# PE O-18:0_20:1

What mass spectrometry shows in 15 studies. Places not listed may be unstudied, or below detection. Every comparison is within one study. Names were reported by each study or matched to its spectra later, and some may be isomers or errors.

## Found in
liver (Mus musculus) [4 studies]
MIA PaCa-2 cells (Homo sapiens) [2 studies]
basal ganglia (Mus musculus) [2 studies]
cerebellum (Mus musculus) [2 studies]
cerebral cortex (Mus musculus) [2 studies]
hippocampus (Mus musculus) [2 studies]
hypothalamus (Mus musculus) [2 studies]
medulla (Mus musculus) [2 studies]
midbrain (Mus musculus) [2 studies]
pons (Mus musculus) [2 studies]
thalamus (Mus musculus) [2 studies]
whole body (Haemonchus contortus) [1 study]
tongue (Homo sapiens) [1 study]
MCF-7 cells (Homo sapiens) [1 study]
T-47D cells (Homo sapiens) [1 study]
A549 cells (Homo sapiens) [1 study]
PANC-1 cells (Homo sapiens) [1 study]
RCC4 cells (Homo sapiens) [1 study]
heart (Mus musculus) [1 study]
bone marrow-derived macrophages (Mus musculus) [1 study]
olfactory bulb (Mus musculus) [1 study]
liver tumor (Mus musculus) [1 study]
brain (Mus musculus) [1 study]

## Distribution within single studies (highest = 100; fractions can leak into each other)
Mus musculus: medulla 100, pons 82, thalamus 56, cerebellum 54, down to olfactory bulb 20

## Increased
TLR2 ligand (48 h) vs untreated [bone marrow-derived macrophages from male C57BL/6J mice]: 1.8× (n=4)
TLR3 ligand (48 h) vs untreated [bone marrow-derived macrophages from male C57BL/6J mice]: 1.6× (n=4)
TLR4 ligand (48 h) vs untreated [bone marrow-derived macrophages from male C57BL/6J mice]: 2.6× (n=4)
TLR7 ligand (48 h) vs untreated [bone marrow-derived macrophages from male C57BL/6J mice]: 2.6× (n=4)
TLR9 ligand (48 h) vs untreated [bone marrow-derived macrophages from male C57BL/6J mice]: 2.3× (n=4)
TLR4 ligand (24 h) vs untreated [bone marrow-derived macrophages differentiated in culture from C57BL/6J mice]: 1.6× (n=4)
TLR2 ligand (48 h) vs untreated [bone marrow-derived macrophages differentiated in culture from C57BL/6J mice]: 1.5× (n=4)
TLR4 ligand (48 h) vs untreated [bone marrow-derived macrophages differentiated in culture from C57BL/6J mice]: 1.8× (n=4)
TLR7 ligand (48 h) vs untreated [bone marrow-derived macrophages differentiated in culture from C57BL/6J mice]: 2.2× (n=4)
TLR9 ligand (48 h) vs untreated [bone marrow-derived macrophages differentiated in culture from C57BL/6J mice]: 1.7× (n=4)
TLR3 ligand (48 h) vs untreated, TRIF knockout [bone marrow-derived macrophages from C57BL/6J mice]: 1.7× (n=4)
palbociclib (200 nM, 7 days) vs DMSO [human T-47D breast cancer cells]: 1.5× (n=4)

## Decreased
chronic 10% CCl4 vs olive oil control [liver of adult male mice]: 1.8× (n=6)
giredestrant (1 nM, 7 days) vs DMSO [human MCF-7 breast cancer cells]: 1.5× (n=4)
giredestrant plus palbociclib (7 days) vs DMSO [human MCF-7 breast cancer cells]: 1.6× (n=4)
giredestrant plus palbociclib (7 days) vs DMSO [human T-47D breast cancer cells]: 1.7× (n=4)

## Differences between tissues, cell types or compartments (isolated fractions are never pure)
cerebellum vs cerebral cortex, both 16 weeks old [Mus musculus]: 3.2× higher (n=16)
olfactory bulb vs cerebral cortex [brain regions of 92-week-old wild-type C57BL/6N mice]: 1.6× lower (n=15)